# CEACAM28 (Uncharacterized protein) in Canis lupus [A0A5K1V900]

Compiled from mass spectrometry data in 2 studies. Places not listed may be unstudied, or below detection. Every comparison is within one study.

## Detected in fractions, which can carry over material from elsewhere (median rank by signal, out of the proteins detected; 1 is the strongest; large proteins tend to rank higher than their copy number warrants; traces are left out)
* distal colon, mucus | no. 340 of 3600 (1 study)
* cecum, mucus | no. 300 of 2700 (1 study)
* proximal colon, mucus | no. 390 of 3200 (1 study)
* ileum, mucus | no. 550 of 3100 (1 study)
* jejunum, mucus | no. 600 of 3500 (1 study)
* duodenum, mucus | no. 720 of 3300 (1 study)

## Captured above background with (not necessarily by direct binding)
* streptavidin pull-downs of APEX2 proximity-labelled proteins from MDCK-II cells | Pals1-APEX2-EGFP (0 min) vs NES-APEX2 control | 3.5x (n=4)